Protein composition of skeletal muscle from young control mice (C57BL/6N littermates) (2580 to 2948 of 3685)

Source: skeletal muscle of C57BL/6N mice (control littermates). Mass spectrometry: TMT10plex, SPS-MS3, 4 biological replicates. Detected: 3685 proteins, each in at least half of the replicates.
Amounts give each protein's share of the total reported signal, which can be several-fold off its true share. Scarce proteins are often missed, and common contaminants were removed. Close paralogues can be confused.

- Ap2s1 (AP-2 complex subunit sigma)	13 ppm
- Septin4 (Septin-4)	13 ppm
- Mrpl14 (Large ribosomal subunit protein uL14m)	13 ppm
- Bola3 (BolA-like protein 3)	13 ppm
- Mga (MAX gene-associated protein)	13 ppm
- Tmod2 (Tropomodulin-2)	13 ppm
- Stx8 (Syntaxin-8)	13 ppm
- Pdgfra (Platelet-derived growth factor receptor alpha)	13 ppm
- Map1lc3a (Microtubule-associated protein 1 light chain 3 alpha)	13 ppm
- Prkar2b (cAMP-dependent protein kinase type II-beta regulatory subunit)	13 ppm
- Myorg (Myogenesis-regulating glycosidase)	13 ppm
- Erlec1 (Endoplasmic reticulum lectin 1)	13 ppm
- Vps26a (Vacuolar protein sorting-associated protein 26A)	13 ppm
- Usp2 (Ubiquitin carboxyl-terminal hydrolase 2)	13 ppm
- Col11a1 (Collagen alpha-1(XI) chain)	13 ppm
- Tinagl1 (Tubulointerstitial nephritis antigen-like)	13 ppm
- Ptpmt1 (Phosphatidylglycerophosphatase and protein-tyrosine phosphatase 1)	13 ppm
- Tmem11 (Transmembrane protein 11, mitochondrial)	13 ppm
- Cdc37l1 (Hsp90 co-chaperone Cdc37-like 1)	13 ppm
- Nme3 (Nucleoside diphosphate kinase 3)	13 ppm
- Actr10 (Actin-related protein 10)	13 ppm
- Pf4 (Platelet factor 4)	12 ppm
- Zfp185 (Zinc finger protein 185)	12 ppm
- Nos1 (Nitric oxide synthase 1)	12 ppm
- Ccdc88c (Protein Daple)	12 ppm
- Rrs1 (Ribosome biogenesis regulatory protein homolog)	12 ppm
- Cnot2 (CCR4-NOT transcription complex subunit 2)	12 ppm
- Pla2g7 (Platelet-activating factor acetylhydrolase)	12 ppm
- Maged2 (Melanoma-associated antigen D1)	12 ppm
- Chid1 (Chitinase domain-containing protein 1)	12 ppm
- Selenof (Selenoprotein F)	12 ppm
- Rc3h1 (Roquin-1)	12 ppm
- Naa35 (N-alpha-acetyltransferase 35, NatC auxiliary subunit)	12 ppm
- Wdr26 (WD repeat-containing protein 26)	12 ppm
- Plod3 (Multifunctional procollagen lysine hydroxylase and glycosyltransferase LH3)	12 ppm
- Gatb (Glutamyl-tRNA(Gln) amidotransferase subunit B, mitochondrial)	12 ppm
- Dpp9 (Dipeptidyl peptidase 9)	12 ppm
- Nsa2 (Ribosome biogenesis protein NSA2 homolog)	12 ppm
- Tsc22d3 (TSC22 domain family protein 3)	12 ppm
- Lsp1 (Lymphocyte-specific protein 1)	12 ppm
- Fam177a1 (Protein FAM177A1)	12 ppm
- Slc25a46 (Mitochondrial outer membrane protein SLC25A46)	12 ppm
- Llgl1 (Lethal(2) giant larvae protein homolog 1)	12 ppm
- Mtmr6 (Phosphatidylinositol-3,5-bisphosphate 3-phosphatase MTMR6)	12 ppm
- Sf3b4 (Splicing factor 3B subunit 4)	12 ppm
- Ppwd1 (Peptidylprolyl isomerase domain and WD repeat-containing protein 1)	12 ppm
- Tmed5 (Transmembrane emp24 domain-containing protein 5)	12 ppm
- Rhoc (Rho-related GTP-binding protein RhoC)	12 ppm
- Obp1b (Odorant-binding protein 1b)	12 ppm
- Atp6v0a1 (V-type proton ATPase 116 kDa subunit a 1)	12 ppm
- Clec10a (C-type lectin domain family 10 member A)	12 ppm
- Tnmd (Tenomodulin)	12 ppm
- Rab28 (Ras-related protein Rab-28)	12 ppm
- Lman2l (VIP36-like protein)	12 ppm
- Ciapin1 (Anamorsin)	12 ppm
- Hras (GTPase HRas)	12 ppm
- Ssr3 (Translocon-associated protein subunit gamma)	12 ppm
- Rsl24d1 (Probable ribosome biogenesis protein RLP24)	12 ppm
- Gnaq (Guanine nucleotide-binding protein G(q) subunit alpha)	12 ppm
- Cryzl1 (Quinone oxidoreductase-like protein 1)	12 ppm
- Mta1 (Metastasis-associated protein MTA1)	12 ppm
- Eif6 (Eukaryotic translation initiation factor 6)	12 ppm
- Memo1 (Protein MEMO1)	12 ppm
- Eif4ebp2 (Eukaryotic translation initiation factor 4E-binding protein 2)	12 ppm
- H2-Q10 (H-2 class I histocompatibility antigen, Q10 alpha chain)	12 ppm
- Rab23 (Ras-related protein Rab-23)	12 ppm
- Fry (Protein furry homolog)	12 ppm
- Atg9a (Autophagy-related protein 9A)	12 ppm
- Eif4e2 (Eukaryotic translation initiation factor 4E type 2)	12 ppm
- Dpep1 (Dipeptidase 1)	12 ppm
- F10 (Coagulation factor X)	12 ppm
- Cdk1 (Cyclin-dependent kinase 1)	12 ppm
- Itgb4 (Integrin beta-4)	11 ppm
- Sbf1 (Myotubularin-related protein 5)	11 ppm
- Ntan1 (Protein N-terminal asparagine amidohydrolase)	11 ppm
- Ptn (Pleiotrophin)	11 ppm
- Aktip (AKT-interacting protein)	11 ppm
- Commd7 (COMM domain-containing protein 7)	11 ppm
- Elmo1 (Engulfment and cell motility protein 1)	11 ppm
- Mtpap (Poly(A) RNA polymerase, mitochondrial)	11 ppm
- Smg9 (Nonsense-mediated mRNA decay factor SMG9)	11 ppm
- Bst2 (Bone marrow stromal antigen 2)	11 ppm
- Srpk3 (SRSF protein kinase 3)	11 ppm
- Skic8 (Superkiller complex protein 8)	11 ppm
- Tmem43 (Transmembrane protein 43)	11 ppm
- Tmem205 (Transmembrane protein 205)	11 ppm
- Nob1 (RNA-binding protein NOB1)	11 ppm
- Eif4ebp1 (Eukaryotic translation initiation factor 4E-binding protein 1)	11 ppm
- Gucy1b1 (Guanylate cyclase soluble subunit beta-1)	11 ppm
- Xab2 (Pre-mRNA-splicing factor SYF1)	11 ppm
- Asap1 (Arf-GAP with SH3 domain, ANK repeat and PH domain-containing protein 1)	11 ppm
- Scnm1 (Sodium channel modifier 1)	11 ppm
- Morf4l1 (Mortality factor 4-like protein 1)	11 ppm
- Islr (Immunoglobulin superfamily containing leucine-rich repeat protein)	11 ppm
- Lrrc39 (Leucine-rich repeat-containing protein 39)	11 ppm
- Sike1 (Suppressor of IKBKE 1)	11 ppm
- Adpgk (ADP-dependent glucokinase)	11 ppm
- Wdr13 (WD repeat-containing protein 13)	11 ppm
- Stxbp1 (Syntaxin-binding protein 1)	11 ppm
- Zhx2 (Zinc fingers and homeoboxes protein 2)	11 ppm
- Csnk1d (Casein kinase I isoform delta)	11 ppm
- Sacs (Sacsin)	11 ppm
- Chchd7 (Coiled-coil-helix-coiled-coil-helix domain-containing protein 7)	11 ppm
- Nisch (Nischarin)	11 ppm
- Elp4 (Elongator complex protein 4)	11 ppm
- Lsm14b (Protein LSM14 homolog B)	11 ppm
- P10404 (MLV-related proviral Env polyprotein)	11 ppm
- Glt28d2 (UDP-N-acetylglucosamine transferase subunit ALG13)	11 ppm
- Aacs (Acetoacetyl-CoA synthetase)	11 ppm
- Ddx18 (ATP-dependent RNA helicase DDX18)	11 ppm
- Pstpip2 (Proline-serine-threonine phosphatase-interacting protein 2)	11 ppm
- Gsk3a (Glycogen synthase kinase-3 alpha)	11 ppm
- Ky (Kyphoscoliosis peptidase)	11 ppm
- Bacc1 (BPTF-associated chromatin complex component 1)	11 ppm
- Nubp1 (Cytosolic Fe-S cluster assembly factor NUBP1)	11 ppm
- Rbx1 (E3 ubiquitin-protein ligase RBX1)	11 ppm
- Ubl5 (Ubiquitin-like protein 5)	11 ppm
- Abcc9 (ATP-binding cassette sub-family C member 9)	11 ppm
- Rnaset2b/Rnaset2a (Ribonuclease T2-B)	11 ppm
- Q8VE95 (UPF0598 protein C8orf82 homolog)	11 ppm
- Mtr (Methionine synthase)	11 ppm
- Cdc42ep4 (Cdc42 effector protein 4)	11 ppm
- Slc39a7 (Zinc transporter SLC39A7)	11 ppm
- Gpalpp1 (GPALPP motifs-containing protein 1)	11 ppm
- Ikbkb (Inhibitor of nuclear factor kappa-B kinase subunit beta)	11 ppm
- Rassf2 (Ras association domain-containing protein 2)	11 ppm
- Tomm6 (Mitochondrial import receptor subunit TOM6 homolog)	11 ppm
- Dmxl1 (DmX-like protein 1)	11 ppm
- Ano10 (Anoctamin-10)	11 ppm
- Tmx2 (Thioredoxin-related transmembrane protein 2)	11 ppm
- Irs1 (Insulin receptor substrate 1)	11 ppm
- Qrsl1 (Glutamyl-tRNA(Gln) amidotransferase subunit A, mitochondrial)	11 ppm
- Ubr1 (E3 ubiquitin-protein ligase UBR1)	11 ppm
- Kctd12b (Potassium channel tetramerisation domain containing 12b)	10 ppm
- Arih2 (E3 ubiquitin-protein ligase ARIH2)	10 ppm
- Jmy (Junction-mediating and -regulatory protein)	10 ppm
- Echdc1 (Ethylmalonyl-CoA decarboxylase)	10 ppm
- Uap1 (UDP-N-acetylhexosamine pyrophosphorylase)	10 ppm
- Ahsa2 (Activator of 90 kDa heat shock protein ATPase homolog 2)	10 ppm
- Pold1 (DNA polymerase delta catalytic subunit)	10 ppm
- Sbspon (Somatomedin-B and thrombospondin type-1 domain-containing protein)	10 ppm
- Wdr48 (WD repeat-containing protein 48)	10 ppm
- Igf2 (Insulin-like growth factor 2)	10 ppm
- Nup133 (Nuclear pore complex protein Nup133)	10 ppm
- Ubac2 (Ubiquitin-associated domain-containing protein 2)	10 ppm
- Sorl1 (Sortilin-related receptor)	10 ppm
- Nagk (N-acetyl-D-glucosamine kinase)	10 ppm
- Cmtr1 (Cap-specific mRNA (nucleoside-2'-O-)-methyltransferase 1)	10 ppm
- Prpf18 (Pre-mRNA-splicing factor 18)	10 ppm
- Mphosph10 (U3 small nucleolar ribonucleoprotein protein MPP10)	10 ppm
- Nfia (Nuclear factor 1 A-type)	10 ppm
- Hpf1 (Histone PARylation factor 1)	10 ppm
- Uqcc1 (Ubiquinol-cytochrome c reductase complex assembly factor 1)	10 ppm
- Gpc4 (Glypican-4)	10 ppm
- Eln (Elastin)	10 ppm
- Hspa14 (Heat shock 70 kDa protein 14)	10 ppm
- Rab5c (Ras-related protein Rab-5C)	10 ppm
- Nkiras2 (NF-kappa-B inhibitor-interacting Ras-like protein 2)	10 ppm
- Pxk (PX domain-containing protein kinase-like protein)	10 ppm
- Evi5l (Ecotropic viral integration site 5 like)	10 ppm
- Cyth1 (Cytohesin-1)	10 ppm
- Mstn (Growth/differentiation factor 8)	10 ppm
- Cask (Peripheral plasma membrane protein CASK)	10 ppm
- Magt1 (Dolichyl-diphosphooligosaccharide--protein glycosyltransferase subunit MAGT1)	10 ppm
- Stk11 (Serine/threonine-protein kinase STK11)	10 ppm
- Pbdc1 (Protein PBDC1)	10 ppm
- Thumpd3 (tRNA (guanine(6)-N(2))-methyltransferase THUMP3)	10 ppm
- Psmg4 (Proteasome assembly chaperone 4)	10 ppm
- Csnk2a2 (Casein kinase II subunit alpha')	10 ppm
- Ash2l (Set1/Ash2 histone methyltransferase complex subunit ASH2)	10 ppm
- Ptp4a2 (Protein tyrosine phosphatase type IVA 2)	10 ppm
- Gda (Guanine deaminase)	10 ppm
- Slc27a4 (Long-chain fatty acid transport protein 4)	9.9 ppm
- Ric8a (Chaperone Ric-8A)	9.9 ppm
- Ctsg (Cathepsin G)	9.9 ppm
- Lhpp (Phospholysine phosphohistidine inorganic pyrophosphate phosphatase)	9.8 ppm
- Matn3 (Matrilin-3)	9.8 ppm
- Dab2ip (Disabled homolog 2-interacting protein)	9.8 ppm
- Ubr3 (E3 ubiquitin-protein ligase UBR3)	9.8 ppm
- Ipo9 (Importin-9)	9.8 ppm
- Podxl (Podocalyxin)	9.8 ppm
- Man2c1 (Alpha-mannosidase 2C1)	9.8 ppm
- Xpo7 (Exportin-7)	9.8 ppm
- Agpat5 (1-acyl-sn-glycerol-3-phosphate acyltransferase epsilon)	9.8 ppm
- Col6a5 (Collagen alpha-5(VI) chain)	9.7 ppm
- Elp3 (Elongator complex protein 3)	9.7 ppm
- Rb1cc1 (RB1-inducible coiled-coil protein 1)	9.7 ppm
- Rapgef1 (CRK SH3-binding GNRP)	9.7 ppm
- Scn5a (Sodium channel protein type 5 subunit alpha)	9.7 ppm
- Stxbp6 (Syntaxin-binding protein 6)	9.7 ppm
- Lmod1 (Leiomodin-1)	9.7 ppm
- Lrrc57 (Leucine-rich repeat-containing protein 57)	9.7 ppm
- Ctr9 (RNA polymerase-associated protein CTR9 homolog)	9.7 ppm
- Ubtd1 (Ubiquitin domain-containing protein 1)	9.7 ppm
- Arid1b (AT-rich interactive domain-containing protein 1B)	9.7 ppm
- Polr2i (DNA-directed RNA polymerase II subunit RPB9)	9.7 ppm
- Pes1 (Pescadillo homolog)	9.7 ppm
- Bltp2 (Bridge-like lipid transfer protein family member 2)	9.7 ppm
- Pih1d1 (PIH1 domain-containing protein 1)	9.6 ppm
- Herc4 (Probable E3 ubiquitin-protein ligase HERC4)	9.6 ppm
- Chac2 (Putative glutathione-specific gamma-glutamylcyclotransferase 2)	9.6 ppm
- Cdk2 (Cyclin-dependent kinase 2)	9.6 ppm
- Npl (N-acetylneuraminate lyase)	9.6 ppm
- Retreg1 (Reticulophagy regulator 1)	9.6 ppm
- Tatdn3 (Putative deoxyribonuclease TATDN3)	9.6 ppm
- Adgre5 (Adhesion G protein-coupled receptor E5)	9.5 ppm
- Utp18 (U3 small nucleolar RNA-associated protein 18 homolog)	9.5 ppm
- Vma22 (Vacuolar ATPase assembly protein VMA22)	9.5 ppm
- Pip5k1a (Phosphatidylinositol 4-phosphate 5-kinase type-1 alpha)	9.5 ppm
- Olfml3 (Olfactomedin-like protein 3)	9.4 ppm
- Rab12 (Ras-related protein Rab-12)	9.4 ppm
- Sec13 (Protein SEC13 homolog)	9.4 ppm
- Ncapd2 (Condensin complex subunit 1)	9.4 ppm
- Q9D7E4 (UPF0449 protein C19orf25 homolog)	9.3 ppm
- Myoc (Myocilin)	9.3 ppm
- Frmd8 (FERM domain-containing protein 8)	9.3 ppm
- Ikbkg (NF-kappa-B essential modulator)	9.3 ppm
- Aven (Cell death regulator Aven)	9.3 ppm
- Rsrc2 (Arginine/serine-rich coiled-coil protein 2)	9.3 ppm
- Cplx2 (Complexin-2)	9.3 ppm
- Uprt (Uracil phosphoribosyltransferase homolog)	9.3 ppm
- Mms19 (MMS19 nucleotide excision repair protein homolog)	9.3 ppm
- Nup58 (Nucleoporin p58/p45)	9.2 ppm
- Ddx19b (RNA helicase)	9.2 ppm
- Efemp1 (EGF-containing fibulin-like extracellular matrix protein 1)	9.2 ppm
- Rab22a (Ras-related protein Rab-22A)	9.2 ppm
- Pop7 (Ribonuclease P protein subunit p20)	9.2 ppm
- Rac2 (Ras-related C3 botulinum toxin substrate 2)	9.2 ppm
- Ciao2b (Cytosolic iron-sulfur assembly component 2B)	9.1 ppm
- Timm17b (Mitochondrial import inner membrane translocase subunit Tim17-B)	9.1 ppm
- Patl1 (Protein PAT1 homolog 1)	9.1 ppm
- Rpa2 (Replication protein A 32 kDa subunit)	9.1 ppm
- Trabd (TraB domain-containing protein)	9.1 ppm
- Pde6d (Retinal rod rhodopsin-sensitive cGMP 3',5'-cyclic phosphodiesterase subunit delta)	9 ppm
- Rabggtb (Geranylgeranyl transferase type-2 subunit beta)	9 ppm
- Scyl1 (N-terminal kinase-like protein)	9 ppm
- Zbtb7a (Zinc finger and BTB domain-containing protein 7A)	9 ppm
- Smndc1 (Survival of motor neuron-related-splicing factor 30)	9 ppm
- Palm (Paralemmin-1)	9 ppm
- Rrp12 (RRP12-like protein)	9 ppm
- Anxa8 (Annexin A8)	9 ppm
- D17h6s53e (Uncharacterized protein C6orf47 homolog)	9 ppm
- Cnrip1 (CB1 cannabinoid receptor-interacting protein 1)	9 ppm
- Ssr4 (Translocon-associated protein subunit delta)	8.9 ppm
- Gpat4 (Glycerol-3-phosphate acyltransferase 4)	8.9 ppm
- Urgcp (Up-regulator of cell proliferation)	8.9 ppm
- Dock8 (Dedicator of cytokinesis protein 8)	8.9 ppm
- Akap7 (A-kinase anchor protein 7 isoform gamma)	8.9 ppm
- Nrbf2 (Nuclear receptor-binding factor 2)	8.9 ppm
- Mrfap1 (MORF4 family-associated protein 1)	8.9 ppm
- Bax (Apoptosis regulator BAX)	8.8 ppm
- Sun1 (SUN domain-containing protein 1)	8.8 ppm
- P3h4 (Endoplasmic reticulum protein SC65)	8.8 ppm
- Abhd5 (1-acylglycerol-3-phosphate O-acyltransferase ABHD5)	8.8 ppm
- Zfp292 (Zinc finger protein 292)	8.8 ppm
- Rab4b (Ras-related protein Rab-4B)	8.8 ppm
- Uckl1 (Uridine-cytidine kinase-like 1)	8.8 ppm
- Pnpla2 (Patatin-like phospholipase domain-containing protein 2)	8.8 ppm
- Pelp1 (Proline-, glutamic acid- and leucine-rich protein 1)	8.8 ppm
- Uqcc5 (Ubiquinol-cytochrome c reductase complex assembly factor 5)	8.7 ppm
- Rpusd4 (Pseudouridylate synthase RPUSD4, mitochondrial)	8.7 ppm
- Matn4 (Matrilin-4)	8.7 ppm
- Papss1 (Bifunctional 3'-phosphoadenosine 5'-phosphosulfate synthase 1)	8.7 ppm
- Chchd4 (Mitochondrial intermembrane space import and assembly protein 40)	8.7 ppm
- Gnao1 (Guanine nucleotide-binding protein G(o) subunit alpha)	8.7 ppm
- Armcx3 (Armadillo repeat-containing X-linked protein 3)	8.7 ppm
- Rhob (Rho-related GTP-binding protein RhoB)	8.7 ppm
- Ezh2 (Histone-lysine N-methyltransferase EZH2)	8.7 ppm
- Grwd1 (Glutamate-rich WD repeat-containing protein 1)	8.7 ppm
- Pum1 (Pumilio homolog 1)	8.6 ppm
- Crlf3 (Cytokine receptor-like factor 3)	8.6 ppm
- Cryl1 (Lambda-crystallin homolog)	8.6 ppm
- Hectd3 (E3 ubiquitin-protein ligase HECTD3)	8.6 ppm
- Epm2aip1 (EPM2A-interacting protein 1)	8.6 ppm
- Matn1 (Matrilin-1)	8.6 ppm
- Hspa1l (Heat shock 70 kDa protein 1-like)	8.6 ppm
- Vezf1 (Vascular endothelial zinc finger 1)	8.6 ppm
- Rex1bd (Required for excision 1-B domain-containing protein)	8.6 ppm
- Kif2a (Kinesin-like protein KIF2A)	8.5 ppm
- 2410004B18Rik (UPF0690 protein C1orf52 homolog)	8.5 ppm
- Ucp1 (Mitochondrial brown fat uncoupling protein 1)	8.5 ppm
- Psmg2 (Proteasome assembly chaperone 2)	8.5 ppm
- Naa30 (N-alpha-acetyltransferase 30)	8.4 ppm
- Mcrip1 (Mapk-regulated corepressor-interacting protein 1)	8.4 ppm
- Usp24 (Ubiquitin carboxyl-terminal hydrolase 24)	8.4 ppm
- Mast4 (Microtubule-associated serine/threonine-protein kinase 4)	8.4 ppm
- Mxra8 (Matrix remodeling-associated protein 8)	8.4 ppm
- Terf2 (Telomeric repeat-binding factor 2)	8.4 ppm
- Snrnp40 (U5 small nuclear ribonucleoprotein 40 kDa protein)	8.4 ppm
- Ppil3 (Peptidyl-prolyl cis-trans isomerase-like 3)	8.4 ppm
- Nvl (Nuclear valosin-containing protein-like)	8.4 ppm
- Pik3r4 (Phosphoinositide 3-kinase regulatory subunit 4)	8.3 ppm
- C8a (Complement component C8 alpha chain)	8.3 ppm
- Myo1d (Unconventional myosin-Id)	8.3 ppm
- Sco2 (Protein SCO2 homolog, mitochondrial)	8.3 ppm
- Max (Protein max)	8.3 ppm
- Ddrgk1 (DDRGK domain-containing protein 1)	8.3 ppm
- Lrsam1 (E3 ubiquitin-protein ligase LRSAM1)	8.3 ppm
- Neo1 (Neogenin)	8.3 ppm
- Rrp7a (Ribosomal RNA-processing protein 7 homolog A)	8.3 ppm
- Golph3 (Golgi phosphoprotein 3)	8.2 ppm
- Fmnl2 (Formin-like protein 2)	8.2 ppm
- Rab24 (Ras-related protein Rab-24)	8.2 ppm
- Pard3b (Partitioning defective 3 homolog B)	8.2 ppm
- Ndufaf6 (NADH dehydrogenase (ubiquinone) complex I, assembly factor 6)	8.2 ppm
- Mvk (Mevalonate kinase)	8.2 ppm
- Snx15 (Sorting nexin-15)	8.2 ppm
- Dyrk1b (Dual specificity tyrosine-phosphorylation-regulated kinase 1B)	8.2 ppm
- Igfbp5 (Insulin-like growth factor-binding protein 5)	8.1 ppm
- Acsl3 (Fatty acid CoA ligase Acsl3)	8.1 ppm
- Cyp2c55 (Cytochrome P450 2C55)	8.1 ppm
- Babam1 (BRISC and BRCA1-A complex member 1)	8.1 ppm
- Zfp512b (Zinc finger protein 512B)	8.1 ppm
- Mbd3 (Methyl-CpG-binding domain protein 3)	8.1 ppm
- Gpihbp1 (Glycosylphosphatidylinositol-anchored high density lipoprotein-binding protein 1)	8 ppm
- Dock11 (Dedicator of cytokinesis protein 11)	8 ppm
- Grk2 (Beta-adrenergic receptor kinase 1)	8 ppm
- Tor1b (Torsin-1B)	8 ppm
- Dclk1 (Serine/threonine-protein kinase DCLK1)	8 ppm
- Vps13a (Intermembrane lipid transfer protein VPS13A)	7.9 ppm
- Ptpn1 (Tyrosine-protein phosphatase non-receptor type 1)	7.9 ppm
- Brix1 (Ribosome biogenesis protein BRX1 homolog)	7.9 ppm
- Plcl2 (Inactive phospholipase C-like protein 2)	7.9 ppm
- Adgrf5 (Adhesion G protein-coupled receptor F5)	7.9 ppm
- Vps35l (VPS35 endosomal protein-sorting factor-like)	7.9 ppm
- Ppp1r14c (Protein phosphatase 1 regulatory subunit 14C)	7.9 ppm
- Sec11a (Signal peptidase complex catalytic subunit SEC11A)	7.9 ppm
- D2hgdh (D-2-hydroxyglutarate dehydrogenase, mitochondrial)	7.8 ppm
- Emilin3 (EMILIN-3)	7.8 ppm
- Fgd5 (FYVE, RhoGEF and PH domain-containing protein 5)	7.8 ppm
- Alkbh6 (Probable RNA/DNA demethylase ALKBH6)	7.8 ppm
- Col9a1 (Collagen alpha-1(IX) chain)	7.8 ppm
- Lmf2 (Lipase maturation factor 2)	7.8 ppm
- Top3b (DNA topoisomerase 3-beta-1)	7.7 ppm
- Itpkb (Kinase)	7.7 ppm
- Zbtb16 (Zinc finger and BTB domain containing 16)	7.7 ppm
- Emc10 (ER membrane protein complex subunit 10)	7.7 ppm
- Shroom4 (Protein Shroom4)	7.7 ppm
- Plpp7 (Inactive phospholipid phosphatase 7)	7.7 ppm
- Acox3 (Peroxisomal acyl-coenzyme A oxidase 3)	7.7 ppm
- Ppie (Peptidyl-prolyl cis-trans isomerase E)	7.7 ppm
- Oard1 (ADP-ribose glycohydrolase OARD1)	7.7 ppm
- Commd9 (COMM domain-containing protein 9)	7.7 ppm
- Exoc6 (Exocyst complex component 6)	7.6 ppm
- Myh15 (Myosin, heavy chain 15)	7.6 ppm
- Znf346 (Zinc finger protein 346)	7.6 ppm
- Sp3 (Transcription factor Sp3)	7.6 ppm
- Pde12 (2',5'-phosphodiesterase 12)	7.6 ppm
- Pja2 (E3 ubiquitin-protein ligase Praja-2)	7.6 ppm
- Atp7a (Copper-transporting ATPase 1)	7.6 ppm
- L3hypdh (Trans-L-3-hydroxyproline dehydratase)	7.6 ppm
- Tlk2 (Serine/threonine-protein kinase tousled-like 2)	7.6 ppm
- Ythdf1 (YTH domain-containing family protein 1)	7.6 ppm
- Nmrk1 (Nicotinamide riboside kinase 1)	7.6 ppm
- Rheb (GTP-binding protein Rheb)	7.5 ppm
- Slc35e1 (Solute carrier family 35 member E1)	7.5 ppm
- IntS13 (Integrator complex subunit 13)	7.5 ppm
- Ppp1cc (Serine/threonine-protein phosphatase PP1-gamma catalytic subunit)	7.5 ppm
- Map6 (Microtubule-associated protein 6)	7.5 ppm
- Cox20 (Cytochrome c oxidase assembly protein COX20, mitochondrial)	7.5 ppm
- Ggact (Gamma-glutamylaminecyclotransferase)	7.4 ppm
- Fbxl22 (F-box and leucine-rich protein 22)	7.4 ppm
- Asf1a (Histone chaperone ASF1A)	7.4 ppm
- Iqsec1 (IQ motif and SEC7 domain-containing protein 1)	7.4 ppm
- Rab13 (Ras-related protein Rab-13)	7.4 ppm
- Atf6b (Cyclic AMP-dependent transcription factor ATF-6 beta)	7.4 ppm
- Tsc2 (Tuberin)	7.4 ppm
- Ccdc102a (Coiled-coil domain-containing protein 102A)	7.4 ppm
- Gps2 (G protein pathway suppressor 2)	7.4 ppm